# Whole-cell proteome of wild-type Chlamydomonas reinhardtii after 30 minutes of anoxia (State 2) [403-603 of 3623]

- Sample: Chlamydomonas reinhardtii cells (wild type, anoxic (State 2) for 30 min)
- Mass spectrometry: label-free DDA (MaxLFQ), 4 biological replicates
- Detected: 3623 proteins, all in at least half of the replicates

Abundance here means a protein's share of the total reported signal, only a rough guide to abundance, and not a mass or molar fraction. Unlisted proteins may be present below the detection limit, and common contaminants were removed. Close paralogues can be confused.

| gene | description | abundance (ppm) |
| --- | --- | --- |
| CHLRE_02g099850v5 | PDC2 Pyruvate dehydrogenase, E1 component, alpha subunit | 510 |
| CHLRE_06g264200v5 | Succinate dehydrogenase [ubiquinone] iron-sulfur subunit, mitochondrial | 500 |
| PSAE | Photosystem I reaction center subunit IV, chloroplastic | 500 |
| P04352 | Calmodulin | 500 |
| CHLRE_05g242400v5 | PGR5 Proton-gradient related aka Cre05.g242400_4532.1 | 500 |
| CHLRE_14g624350v5 | VTE6 Tocopherol O-methyltransferase aka Cre14.g624350_4532.1 | 500 |
| CHLRE_07g352850v5 | PRPL32 Chloroplast ribosomal protein L32 aka Cre07.g352850_4532.1 | 500 |
| CHLRE_01g034400v5 | PGL1 6-phosphogluconolactonase aka Cre01.g034400_4532.1 aka Cre01.g034400_4532.2 aka Cre01.g034400_4532.3 | 500 |
| CHLRE_04g214500v5 | IDH3 Isocitrate dehydrogenase, NADP-dependent | 500 |
| CreCp.g802319_4532.1 | rps11 30S ribosomal protein S11 | 500 |
| CHLRE_06g269050v5 | TIC62 possible chloroplast protein translocon component Tic62 aka Cre06.g269050_4532.1 | 500 |
| CHLRE_01g027550v5 | __unknown protein__ | 490 |
| CHLRE_02g084000v5 | __unknown protein__ aka Cre02.g084000_4532.1 | 490 |
| CHLRE_11g477850v5 | TXC1 Transcriptional coactivator-like protein | 490 |
| CHLRE_10g420700v5 | ATP15 Mitochondrial F1F0 ATP synthase epsilon subunit aka Cre10.g420700_4532.1 | 490 |
| CHLRE_07g325736v5 | __unknown protein__ aka Cre07.g325736_4532.1 | 480 |
| CHLRE_09g417150v5 | CAT1 Mono-functional catalase aka Cre09.g417150_4532.1 | 480 |
| CHLRE_08g365692v5 | SIR2 Ferredoxin-sulfite reductase | 480 |
| CHLRE_17g734200v5 | DPA1 LL-diaminopimelate aminotransferase, putative | 480 |
| CHLRE_13g567600v5 | COX4 Mitochondrial cytochrome c oxidase subunit Vb, 13 kD aka Cre13.g567600_4532.1 | 480 |
| Cre01.g018800.t1.2 |  | 480 |
| CHLRE_13g567950v5 | STA1 ADP-glucose pyrophosphorylase large subunit aka AGP1 aka Cre13.g567950_4532.1 | 470 |
| CHLRE_12g530300v5 | FKB16-3 peptidyl-prolyl cis-trans isomerase, FKBP-type aka FKB16C aka Cre12.g530300_4532.1 | 470 |
| CHLRE_12g500500v5 | SMT2 Sterol-C24-methyltransferase | 460 |
| CHLRE_03g193800v5 | TSN1 Aspartyl-tRNA synthetase | 460 |
| ppa2 | Soluble inorganic pyrophosphatase 2 | 460 |
| THI1 | Thiamine thiazole synthase, chloroplastic | 460 |
| CHLRE_11g467535v5 | MCP26 Mitochondrial substrate carrier protein aka Cre11.g467535_4532.1 | 450 |
| Cre02.g073550.t1.2 | Nucleosome assembly protein aka Cre02.g073550_4532.1 | 450 |
| CHLRE_10g423650v5 | PRPL11 Chloroplast ribosomal protein L11 aka Cre10.g423650_4532.1 aka Cre10.g423650_4532.2 | 450 |
| CHLREDRAFT_126059 | Small ribosomal subunit protein uS2 | 450 |
| CHLRE_12g546050v5 | DXR1 1-deoxy-D-xylulose 5-phosphate reductoisomerase, chloroplast precursor aka Cre12.g546050_4532.1 | 450 |
| CHLRE_01g055408v5 | __unknown protein__ aka ACS2 aka Cre01.g055408_4532.1 | 450 |
| CHLRE_03g146187v5 | __unknown protein__ aka ARGC1 aka Cre03.g146187_4532.1 | 450 |
| CHLRE_09g406600v5 | __unknown protein__ aka Cre09.g406600_4532.1 aka Cre09.g406600_4532.2 | 450 |
| CHLRE_07g331550v5 | PST1 Phosphoserine aminotransferase | 450 |
| CreMt.g802340_4532.1 | cox1 cytochrome oxidase subunit 1 | 440 |
| CHLRE_07g344550v5 | __unknown protein__ aka Cre07.g344550_4532.1 | 440 |
| CHLRE_12g522350v5 | TSW1 Trryptophanyl-tRNA synthetase aka Cre12.g522350_4532.1 aka Cre12.g522350_4532.3 | 440 |
| CHLRE_02g143250v5 | IDH2 Isocitrate dehydrogenase, NAD-dependent | 440 |
| CHLRE_13g562850v5 | THF1 Chloroplast-localized protein similar to Arabidopsis Thylakoid Formation1 aka Cre13.g562850_4532.1 | 430 |
| CHLRE_01g020350v5 | SDH3 Succinate dehydrogenase subunit b560 aka Cre01.g020350_4532.1 | 430 |
| CHLRE_12g537200v5 | OGD1 2-oxoglutarate dehydrogenase, E1 subunit aka Cre12.g537200_4532.1 | 430 |
| CHLRE_02g092900v5 | GUA1 GMP synthetase aka Cre02.g092900_4532.1 | 430 |
| CHLRE_09g386400v5 | FAP124 Flagellar Associated Protein 124 aka UBA1 aka Cre09.g386400_4532.1 | 430 |
| CHLRE_09g393700v5 | MMP3 Matrix metalloproteinase aka Cre09.g393700_4532.1 | 430 |
| CHLRE_12g535950v5 | NUOS1 NADH:ubiquinone oxidoreductase 76 kDa subunit aka Cre12.g535950_4532.1 | 430 |
| CHLRE_02g079800v5 | ASA6 Mitochondrial F1F0 ATP synthase associated protein 6 | 430 |
| CHLRE_03g146167v5 | Uncharacterized protein | 430 |
| Cre12.g514850.t1.2 | HSP90C Heat shock protein 90C aka Cre12.g514850_4532.1 | 430 |
| CHLRE_06g294650v5 | AGT1 Alanine-glyoxylate transaminase aka Cre06.g294650_4532.1 | 410 |
| CHLRE_16g651550v5 | MTT1 Mitochondrial transcription termination factor aka Cre16.g651550_4532.1 | 410 |
| CHLRE_06g278210v5 | GPM1 Phosphoglucomutase aka PGM1 aka Cre06.g278210_4532.1 aka Cre06.g278210_4532.3 | 410 |
| CHLRE_12g557600v5 | ADK4 Adenylate kinase aka Cre12.g557600_4532.1 | 410 |
| Cre07.g341600.t2.1 | CGE1 GrpE nucleotide release factor aka Cre07.g341600_4532.2 | 410 |
| Cre16.g664550.t1.2 | SHMT1 Serine hydroxymethyltransferase aka Cre16.g664550_4532.1 | 400 |
| CHLRE_12g490500v5 | CGL78 Conserved in the Green Lineage aka LCAA1 aka Cre12.g490500_4532.1 | 400 |
| CHLRE_03g178450v5 | CPN10 Chaperonin 10 aka Cre03.g178450_4532.1 | 400 |
| CHLRE_01g061077v5 | Uncharacterized protein | 400 |
| CHLRE_12g500950v5 | CLPP4 active subunit of the chloroplast ClpP complex aka Cre12.g500950_4532.1 | 400 |
| CHLRE_02g107300v5 | DPS1 Dihydrodipicolinate synthase aka Cre02.g107300_4532.1 | 400 |
| CHLRE_04g217932v5 | PRPL35 Chloroplast ribosomal protein L35 aka Cre04.g217932_4532.1 | 390 |
| CHLRE_09g411900v5 | SHMT3 Serine hydroxymethyltransferase aka Cre09.g411900_4532.1 | 390 |
| CHLRE_03g160500v5 | TSK1 Lysyl-tRNA synthetase | 390 |
| CHLRE_11g467700v5 | UROD1 Uroporphyrinogen-III decarboxylase, chloroplast precursor aka Cre11.g467700_4532.1 | 390 |
| CHLRE_06g273700v5 | HCF136 Photosystem II stability/assembly factor HCF136 aka Cre06.g273700_4532.2 | 390 |
| CHLRE_16g691000v5 | EFP1 Organellar elongation factor P | 390 |
| CHLRE_14g627850v5 | __unknown protein__ aka Cre14.g627850_4532.1 | 390 |
| CHLRE_12g533550v5 | PYK1 Pyruvate kinase aka Cre12.g533550_4532.1 | 390 |
| CHLRE_02g092451v5 | __unknown protein__ | 390 |
| CHLRE_03g156050v5 | __unknown protein__ aka RRF1 aka Cre03.g156050_4532.1 | 390 |
| CHLRE_03g198850v5 | TL19 Thylakoid llumen protein aka Cre03.g198850_4532.1 | 380 |
| CHLRE_17g741850v5 | HNR1 Heterogeneous nuclear ribonucleoprotein aka Cre17.g741850_4532.1 | 380 |
| CHLRE_10g456000v5 | FAP191 Flagellar Associated Protein191 | 380 |
| CHLRE_12g490350v5 | HDS1 1-hydroxy-2-methyl-2-(E)-butenyl 4-diphosphate synthase aka Cre12.g490350_4532.1 aka Cre12.g490350_4532.2 | 380 |
| CHLRE_02g081250v5 | __unknown protein__ aka Cre02.g081250_4532.3 | 380 |
| Cre09.g387800.t1.2 | FER1 Pre-apoferritin aka Cre09.g387800_4532.1 | 380 |
| CHLRE_13g586300v5 | FKBP12 Peptidyl-prolyl cis-trans isomerase, FKBP-type, Flagellar Associated aka FKB12 aka Cre13.g586300_4532.1 | 380 |
| CHLRE_03g195388v5 | __unknown protein__ aka Cre03.g195388_4532.1 | 380 |
| CHLRE_03g199900v5 | EIF4E Eukaryotic translation initiation factor 4E aka Cre03.g199900_4532.1 | 380 |
| CHLRE_07g316000v5 | Similar to Nuclear Transport Factor 2 aka Cre07.g316000_4532.1 | 380 |
| CHLRE_06g269650v5 | __unknown protein__ aka Cre06.g269650_4532.1 | 370 |
| CHLRE_14g616700v5 | __unknown protein__ | 370 |
| CHLRE_06g284900v5 | CYN20-1 Cyclophilin | 370 |
| CHLRE_16g693500v5 | FAP40 Hydroxyproline-rich Flagellar Associated Protein 40 aka Cre16.g693500_4532.1 | 370 |
| CHLRE_01g020305v5 | SDH4 Succinate dehydrogenase subunit D | 370 |
| CHLRE_17g701500v5 | DNJ1 DnaJ-like protein aka Cre17.g701500_4532.1 | 370 |
| CHLRE_03g197500v5 | EF-hand domain-containing protein | 370 |
| CHLRE_10g441400v5 | NOP58 Nucleolar protein, Component of C/D snoRNPs aka Cre10.g441400_4532.1 | 370 |
| CHLRE_03g193750v5 | GCST Glycine cleavage system, T protein aka GCST1 aka Cre03.g193750_4532.1 | 370 |
| CHLRE_10g451950v5 | AAT1 Alanine aminotransferase aka Cre10.g451950_4532.1 aka Cre10.g451950_4532.3 aka Cre10.g451950_4532.2 | 370 |
| CHLRE_10g456050v5 | AGG3 Paralog aka AGG6 aka Cre10.g456050_4532.1 aka Cre10.g456050.t1.2 aka Cre10.g456050_4532.2 aka Cre10.g456050_4532.3 | 370 |
| CHLRE_12g484000v5 | BCX1 Acetyl-CoA carboxylase beta-carboxyltransferase subunit | 360 |
| CHLRE_07g325400v5 | LEU3 Isopropylmalate dehydrogenase aka Cre07.g325400_4532.1 | 360 |
| CHLRE_12g489153v5 | RPL31 Cytosolic 80S ribosomal protein L31 | 360 |
| CHLRE_07g342350v5 | PDE14 3',5'-cyclic-nucleotide phosphodiesterase aka Cre07.g342350_4532.1 aka Cre07.g342350_4532.4 aka Cre07.g342350_4532.2 aka Cre07.g342350_4532.3 | 360 |
| Cre09.g393173.t1.1 | ELI2 Early light-inducible protein aka ELIP8 aka Cre09.g393173_4532.1 | 360 |
| CHLRE_01g031100v5 | TEF30 conserved expressed protein, SHOOT1 homolog | 360 |
| CHLRE_01g054850v5 | __unknown protein__ aka Cre01.g054850_4532.1 | 360 |
| CHLRE_01g021251v5 | ARG7 Argininosuccinate lyase aka Cre01.g021251_4532.1 | 360 |
| ARL3 | ADP-ribosylation factor-like protein 3 | 360 |
| CHLRE_02g145800v5 | MDY3 NAD-dependent malate dehydrogenase aka MDH3 aka Cre02.g145800_4532.1 | 350 |
| CHLRE_09g408200v5 | SRS4 Serine/arginine-rich pre-mRNA splicing factor aka Cre09.g408200_4532.1 | 350 |
| CHLRE_09g386758v5 | ALS1 Acetolactate synthase, large subunit aka Cre09.g386758_4532.1 aka Cre09.g386758_4532.2 aka Cre09.g386758_4532.5 | 350 |
| CHLRE_06g268750v5 | MME1 Malate dehydrogenase, decarboxylating aka Cre06.g268750_4532.3 aka Cre06.g268750_4532.2 | 350 |
| CHLRE_08g372950v5 | IDS1 4-hydroxy-3-methylbut-2-enyl diphosphate reductase aka Cre08.g372950_4532.1 aka Cre08.g372950_4532.4 aka Cre08.g372950_4532.5 aka Cre08.g372950_4532.6 | 350 |
| CHLRE_17g746997v5 | ADH1 Dual function alcohol/acetaldehyde dehydrogenase aka Cre17.g746997_4532.1 aka Cre17.g746997_4532.4 aka Cre17.g746997_4532.3 aka Cre17.g746997_4532.2 | 350 |
| CHLRE_17g702900v5 | GPR1/FUN34/YaaH family membrane protein aka GFY4 aka Cre17.g702900_4532.1 | 340 |
| CHLRE_09g388726v5 | __unknown protein__ | 340 |
| CHLRE_02g118850v5 | __unknown protein__ aka Cre02.g118850_4532.1 | 340 |
| CHLRE_13g566650v5 | __unknown protein__ aka LCS2 aka Cre13.g566650_4532.1 | 340 |
| Cre01.g051900.t1.2 | RIP1 Rieske iron-sulfur protein of mitochondrial ubiquinol-cytochrome c reductase aka Cre01.g051900_4532.1 | 340 |
| CHLRE_12g537581v5 | __unknown protein__ | 340 |
| CHLRE_12g546600v5 | FEA2 Fe-assimilation protein aka Cre12.g546600_4532.1 | 340 |
| CHLRE_02g143200v5 | TSA1 Alanyl-tRNA-synthetase aka Cre02.g143200_4532.1 | 340 |
| CHLRE_06g278239v5 | SRS7 Serine/arginine-rich pre-mRNA splicing factor aka Cre06.g278239_4532.1 | 330 |
| CHLRE_03g172950v5 | PUS21 TruB family RNA pseudouridine synthase aka Cre03.g172950_4532.7 aka Cre03.g172950_4532.8 | 330 |
| CHLRE_12g484700v5 | __unknown protein__ aka NUOA7 aka Cre12.g484700_4532.1 | 330 |
| CHLRE_02g101400v5 | CHC1 Clathrin Heavy Chain aka Cre02.g101400_4532.1 | 330 |
| CHLRE_17g723650v5 | ATO1 Acetyl-CoA acyltransferase aka KAT1 aka Cre17.g723650_4532.2 | 330 |
| CHLRE_12g514750v5 | CIS1 Citrate synthase, mitochondrial aka Cre12.g514750_4532.1 | 330 |
| CHLRE_09g393200v5 | HSP70C Heat shock protein 70C | 330 |
| CHLRE_09g405850v5 | NUO7 NADH:ubiquinone oxidoreductase 49 kDa ND7 subunit aka Cre09.g405850_4532.3 aka Cre09.g405850_4532.4 aka Cre09.g405850_4532.2 | 330 |
| CHLRE_13g567850v5 | __unknown protein__ aka Cre13.g567850_4532.1 | 330 |
| CHLRE_24g755497v5 | __unknown protein__ aka Cre24.g755497_4532.1 | 330 |
| CHLRE_06g300550v5 | __unknown protein__ aka TIC100 aka Cre06.g300550_4532.1 | 330 |
| CHLRE_02g146250v5 | NFS1 Cysteine desulfurase aka NIFS1 aka Cre02.g146250_4532.5 | 330 |
| CHLRE_07g321400v5 | FAP113 Membrane-associated hydroxyproline-rich glycoprotein 6 | 330 |
| CHLRE_03g194400v5 | EIF3I Eukaryotic translation initiation factor 3, subunit I aka Cre03.g194400_4532.1 | 330 |
| CHLRE_06g304350v5 | COX12 Mitochondrial cytochrome c oxidase subunit aka Cre06.g304350_4532.1 aka Cre06.g304350_4532.2 | 330 |
| CHLRE_01g047700v5 | CYN40 Cyclophilin aka Cre01.g047700_4532.1 aka Cre01.g047700_4532.2 | 330 |
| CHLRE_13g566000v5 | Putative monofunctional formate-tetrahydrofolate ligase aka Cre13.g566000_4532.1 | 320 |
| CHLRE_06g269950v5 | CDC48 Cell Division Cycle protein 48 aka Cre06.g269950_4532.1 aka Cre06.g269950_4532.2 | 320 |
| CHLRE_10g418450v5 | __unknown protein__ aka Cre10.g418450_4532.1 | 320 |
| CHLRE_06g258733v5 | LEU2 Isopropylmalate synthase | 320 |
| CHLRE_09g396252v5 | GSR2 Glutathione reductase aka Cre09.g396252_4532.2 | 320 |
| CHLRE_16g677026v5 | PDH1 Pyruvate dehydrogenase E1 beta subunit aka Cre16.g677026_4532.1 | 320 |
| CreMt.g802339_4532.1 | nad5 NADH dehydrogenase subunit 5 | 320 |
| CHLRE_10g434450v5 | NUOA9 NADH:ubiquinone oxidoreductase 39 kDa subunit aka Cre10.g434450_4532.2 | 320 |
| CHLRE_16g665250v5 | APE1 acclimation of photosynthesis to environment aka Cre16.g665250_4532.1 | 320 |
| CHLRE_03g173350v5 | CR074 protein | 320 |
| CHLRE_06g278148v5 | __unknown protein__ | 320 |
| CHLRE_12g513950v5 | SUFD1 Iron-sulfur cluster assembly protein aka Cre12.g513950_4532.1 | 320 |
| CHLRE_11g481126v5 | __unknown protein__ | 320 |
| CHLRE_10g430501v5 | __unknown protein__ aka Cre10.g430501_4532.1 | 320 |
| CHLRE_12g552200v5 | STA4 Starch phosphorylase aka PHOB1 aka Cre12.g552200_4532.1 | 310 |
| CHLRE_01g037850v5 | BCC2 Acetyl-CoA biotin carboxyl carrier aka Cre01.g037850_4532.1 aka Cre01.g037850_4532.2 | 310 |
| CHLRE_17g737250v5 | EFG5 U5 small nuclear ribonucleoprotein protein | 310 |
| CHLRE_01g004900v5 | Similar to Putatative Protease/Amidase aka Cre01.g004900_4532.1 | 310 |
| CHLRE_12g520600v5 | PRPS6 Chloroplast Ribosomal Protein S6 aka Cre12.g520600_4532.1 | 310 |
| CHLRE_09g404000v5 | CPLD59 thylakoid lumenal 17.4 kDa protein aka Cre09.g404000_4532.1 | 310 |
| CHLRE_08g364800v5 | __unknown protein__ aka Cre08.g364800_4532.1 | 310 |
| CHLRE_18g749447v5 | AHD1 Bifunctional aspartate kinase/homoserine dehydrogenase aka Cre18.g749447_4532.1 aka Cre18.g749447.t2.1 | 310 |
| Cre16.g656400.t1.2 | SQD1 UDP-sulfoquinovose synthase aka Cre16.g656400_4532.1 | 310 |
| CHLRE_06g258700v5 | PYC1 Pyruvate carboxylase 1 aka Cre06.g258700_4532.2 aka Cre06.g258700_4532.3 | 310 |
| CHLRE_02g088850v5 | RFS2 Riboflavin synthase aka Cre02.g088850_4532.1 | 310 |
| CHLRE_17g717850v5 | PHC8 Pherophorin-chlamydomonas homolog 8 | 300 |
| CHLRE_10g458550v5 | __unknown protein__ aka STIC2 aka Cre10.g458550_4532.1 | 300 |
| CHLRE_10g457700v5 | calcium/calmodulin-dependent protein kinase type 1D-like aka Cre10.g457700_4532.1 | 300 |
| CHLRE_13g583550v5 | VIPP1 Vesicle inducing protein in plastids 1 aka Cre13.g583550_4532.1 | 300 |
| CHLRE_03g203850v5 | ATS1 ATP-sulfurylase aka Cre03.g203850_4532.1 | 300 |
| CreCp.g802302_4532.1 | pafII photosystem I assembly factor II | 300 |
| PHOT | Phototropin | 300 |
| CHLRE_05g234638v5 | __unknown protein__ aka Cre05.g234638_4532.1 aka Cre05.g234638_4532.2 | 300 |
| CHLRE_11g468950v5 | QCR9 Ubiquinol:cytochrome c oxidoreductase 7 kDa subunit aka Cre11.g468950_4532.1 | 300 |
| CHLRE_11g477300v5 | FAP8 Flagellar Associated Protein 8 aka Cre11.g477300_4532.1 aka Cre11.g477300_4532.2 aka Cre11.g477300_4532.3 | 300 |
| CHLRE_16g677000v5 | HSP70E Heat shock protein 70E | 300 |
| CHLRE_03g171350v5 | SEC61A SEC61-alpha subunit of ER-translocon aka Cre03.g171350_4532.1 aka Cre03.g171350_4532.2 | 300 |
| CHLRE_16g672750v5 | __unknown protein__ aka Cre16.g672750_4532.1 | 300 |
| CHLRE_18g749497v5 | __unknown protein__ aka Cre18.g749497_4532.1 | 300 |
| CHLRE_07g318450v5 | SEC61B SEC61-beta subunit of ER-translocon aka Cre07.g318450_4532.1 | 300 |
| CHLRE_06g278750v5 | UCP1 mitochondrial uncoupling protein aka Cre06.g278750_4532.1 | 300 |
| CHLRE_12g543350v5 | FDH2 Formaldehyde dehydrogenase | 300 |
| CHLRE_05g232150v5 | GDH2 Glutamate dehydrogenase aka Cre05.g232150_4532.1 | 290 |
| CHLRE_08g361850v5 | __unknown protein__ aka Cre08.g361850_4532.1 | 290 |
| CHLRE_04g223850v5 | HEL23 Cytoplasmic DExD/H-box RNA helicase aka Cre04.g223850_4532.1 | 290 |
| CHLRE_03g143887v5 | Arginyl-tRNA Synthetase | 290 |
| CHLRE_16g682725v5 | GST2 Glutathione S-transferase aka GSTS2 aka Cre16.g682725_4532.1 | 290 |
| CHLRE_07g327400v5 | NUO9 NADH:ubiquinone oxidoreductase ND9 subunit aka Cre07.g327400_4532.1 | 290 |
| CHLRE_16g668200v5 | PHD-type zinc-finger protein aka Cre16.g668200_4532.1 | 290 |
| CHLRE_04g217550v5 | EIF3C Eukaryotic translation initiation factor 3, subunit C | 280 |
| CHLRE_17g697650v5 | __unknown protein__ | 280 |
| CHLRE_06g295450v5 | HPR1 Hydroxypyruvate reductase aka Cre06.g295450_4532.1 | 280 |
| CHLRE_02g098450v5 | EIF2G eIF2 gamma subunit aka Cre02.g098450_4532.1 | 280 |
| ALB3.2 | Inner membrane ALBINO3-like protein 2, chloroplastic | 280 |
| CHLRE_12g505850v5 | CPN23 Chaperonin 23 aka Cre12.g505850_4532.1 | 280 |
| CHLRE_09g409850v5 | __unknown protein__ aka Cre09.g409850_4532.1 | 280 |
| CHLRE_05g240850v5 | THIC Hydroxymethylpyrimidine phosphate synthase aka THIC1 aka Cre05.g240850_4532.1 | 280 |
| CHLRE_16g694850v5 | NGS1 N-acetylglutamate synthase aka NAGS1 aka Cre16.g694850_4532.1 | 280 |
| CHLRE_10g440450v5 | PSB28 Photosystem II associated subunit 28 aka Cre10.g440450_4532.1 | 280 |
| CHLRE_17g713450v5 | HTB31 Histone H2B aka Cre17.g713450_4532.1 | 280 |
| CHLRE_06g298350v5 | FAP224 Flagellar Associated Protein 224 aka Cre06.g298350_4532.1 | 280 |
| Cre02.g087700.t1.2 | APX1 ascorbate peroxidase aka Cre02.g087700_4532.1 | 280 |
| CHLRE_06g284600v5 | RBD2 rubredoxin aka Cre06.g284600_4532.1 aka Cre06.g284600_4532.2 | 280 |
| CHLRE_04g226850v5 | ASP1 Pepsin-type aspartyl protease | 280 |
| CreCp.g802307_4532.1 | psbF photosystem II reaction center subunit VI | 280 |
| CHLRE_03g194200v5 | PDH2 Pyruvate dehydrogenase E1 beta subunit aka Cre03.g194200_4532.1 aka Cre03.g194200_4532.2 aka Cre03.g194200_4532.3 | 270 |
| CHLRE_11g478800v5 | __unknown protein__ aka Cre11.g478800_4532.1 | 270 |
| CHLRE_02g088000v5 | PHB1 Prohibitin aka POC17 aka Cre02.g088000_4532.1 | 270 |
| Cre07.g356350.t1.1 | DXS1 1-deoxy-D-xylulose 5-phosphate synthase, chloroplast precursor aka Cre07.g356350_4532.1 aka Cre07.g356350_4532.3 aka Cre07.g356350_4532.2 | 270 |
| Cre12.g509650.t1.2 | PDS1 phytoene desaturase aka Cre12.g509650_4532.1 aka Cre12.g509650_4532.2 | 270 |